Lysine--tRNA ligase (Kars1) in Rattus norvegicus [Q5XIM7]

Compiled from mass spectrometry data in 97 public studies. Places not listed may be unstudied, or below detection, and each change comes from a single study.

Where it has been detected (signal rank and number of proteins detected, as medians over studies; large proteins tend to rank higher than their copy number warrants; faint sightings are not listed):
  spermatocytes [rank 170 of 4300 (1 study)]
  spermatids [rank 170 of 4200 (1 study)]
  R28 cells [rank 210 of 4200 (1 study)]
  oligodendrocyte precursor cells [rank 240 of 3400 (1 study)]
  Sertoli cells [rank 340 of 4400 (1 study)]
  heart primordium [rank 530 of 7200 (1 study)]
  INS-1 832/13 cells [rank 360 of 3200 (1 study)]
  primitive heart tube [rank 620 of 7100 (1 study)]
  thymus [rank 460 of 3800 (1 study)]
  NR8383 cells [rank 450 of 3700 (2 studies, 370 to 530)]
  astrocytes [rank 470 of 3700 (1 study)]
  INS-1 cells [rank 550 of 5000 (1 study)]
  frontal cortex [rank 620 of 5800 (2 studies, 47 to 1200)]
  cardiomyocyte-neuron co-culture [rank 420 of 2500 (1 study)]
  cardiomyocytes [rank 500 of 3500 (4 studies, 400 to 1000)]
  cortical neurons [rank 490 of 3300 (2 studies, 360 to 620)]
  prostate [rank 550 of 3900 (1 study)]
  RCS cells [rank 520 of 3400 (1 study)]
  left ventricle [rank 670 of 5400 (1 study)]
  lateral septum [rank 580 of 3800 (1 study)]
  right atrium [rank 730 of 5700 (1 study)]
  testis [rank 530 of 3000 (4 studies, 460 to 540)]
  left atrium [rank 750 of 5600 (1 study)]
  NR8383 macrophages [rank 360 of 1300 (1 study)]
  medial prefrontal cortex [rank 680 of 4500 (1 study)]
  cultured neuronal cells [rank 810 of 6300 (1 study)]
  right ventricle [rank 780 of 5300 (1 study)]
  submandibular gland [rank 740 of 4700 (1 study)]
  INS-1E cells [rank 860 of 6300 (2 studies, 440 to 1300)]
  ovary [rank 540 of 2400 (1 study)]
  cardiac fibroblasts [rank 600 of 2800 (1 study)]
  neurointermediate lobe of pituitary [rank 1000 of 7400 (2 studies, 920 to 1100)]
  PC12 cells [rank 760 of 3600 (3 studies, 230 to 930)]
  C6 cells [rank 470 of 1300 (1 study)]
  spleen [rank 660 of 2600 (1 study)]
  nucleus accumbens [rank 1100 of 5900 (2 studies, 620 to 1500)]
  heart ventricle [rank 640 of 2100 (1 study)]
  lung [rank 1000 of 5100 (3 studies, 880 to 1100)]
  spinal cord [rank 1100 of 5500 (4 studies, 1000 to 2700)]
  heart left ventricle [rank 880 of 3300 (4 studies, 430 to 1400)]
  liver [rank 880 of 3300 (13 studies, middle half 800 to 980)]
  bone marrow mesenchymal stromal cells [rank 1300 of 7300 (1 study)]
  medial amygdala [rank 1100 of 4500 (1 study)]
  skeletal muscle [rank 840 of 2600 (2 studies, 790 to 900)]
  glomerulus [rank 1400 of 6200 (1 study)]
  heart [rank 1000 of 3100 (12 studies, middle half 780 to 1200)]
  atrial cardiomyocytes [rank 1300 of 4400 (1 study)]
  cochlea [rank 890 of 2000 (1 study)]
  kidney [rank 1200 of 4000 (6 studies, 1100 to 1600)]
  trigeminal ganglion [rank 1400 of 4800 (1 study)]
  plantaris muscle [rank 710 of 1100 (1 study)]
  brain [rank 1200 of 3000 (8 studies, middle half 1200 to 1300)]
  colon [rank 920 of 1800 (1 study)]
  muscle [rank 820 of 1400 (1 study)]
  hippocampus [rank 1500 of 4800 (7 studies, 880 to 2200)]
  cerebellum molecular layer [rank 1700 of 5100 (1 study)]
  primary hepatocytes [rank 1100 of 2200 (1 study)]
  neocortex [rank 1400 of 3300 (1 study)]
  cerebellar white matter [rank 1900 of 4900 (1 study)]
  kidney tubules [rank 2100 of 5900 (1 study)]
  cerebral cortex [rank 1900 of 3900 (1 study)]

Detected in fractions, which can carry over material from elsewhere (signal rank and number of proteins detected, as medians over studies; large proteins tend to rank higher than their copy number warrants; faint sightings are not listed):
  PC12 cells, culture medium [rank 290 of 1900 (1 study)]
  INS-1E cells, cytoplasm [rank 620 of 6800 (1 study)]
  spermatids, manchette [rank 440 of 1700 (1 study)]
  cultured neurons, membranes [rank 570 of 2300 (1 study)]
  cultured neuronal cells, culture medium [rank 660 of 2900 (1 study)]
  liver, microsomes [rank 950 of 5400 (1 study)]
  frontal cortex, synaptosomes [rank 1300 of 6700 (1 study)]
  INS-1E cells, membranes [rank 2700 of 9300 (1 study)]

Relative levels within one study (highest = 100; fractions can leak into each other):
  testis 100, spleen 49, liver 47, skeletal muscle 39, down to heart 29
  testis 100, skeletal muscle 54, lung 47, kidney 39
  testis 100, liver 47, kidney 38, brain 38
  tumor cell spheroids 100, angiotumoroids 73, microvascular fragment spheroids 42
  fractions of INS-1E cells: cytoplasm 100, whole 30, membranes 11, nucleus 4

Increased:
  angiotumoroids of primary rat breast tumor cells co-cultured with adipose-derived microvascular fragments in low-attachment culture vs spheroids of rat adipose-derived microvascular fragments grown in low-attachment culture | angiotumoroid (tumor cells plus microvascular fragments) vs microvascular fragment spheroid | 1.7-fold (n=4)
  membrane-enriched fraction of rat L6 myoblast cell line differentiated into myotubes | 7-day myotubes vs undifferentiated myoblasts | 1.5-fold (n=3)

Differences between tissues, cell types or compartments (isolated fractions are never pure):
  femoral bone tissue of rats | defect callus with scaffold vs contralateral bone, diabetic rats, 21 days | 1.5-fold lower (n=4)
  Rattus norvegicus INS-1E cells | cytoplasm vs total lysate | 2.3-fold higher (n=3)
  Rattus norvegicus INS-1E cells | membrane fraction vs total lysate | 3.6-fold lower (n=3)
  Rattus norvegicus INS-1E cells | nucleus vs total lysate | 9-fold lower (n=3)
  Rattus norvegicus | tubules vs glomeruli, after ex vivo perifusion | 1.9-fold lower (n=3)
  Rattus norvegicus | testis vs liver, both fresh frozen | 2.1-fold higher (n=4)
  Rattus norvegicus | testis vs kidney | 2.6-fold higher (n=4)
  Rattus norvegicus | testis vs liver | 1.9-fold higher (n=3)

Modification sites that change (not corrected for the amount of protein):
  S619 phosphorylation (Q5XIM7): differentiated rat L6 myotubes | hyperosmotic stress vs untreated | 5.1-fold higher (n=3)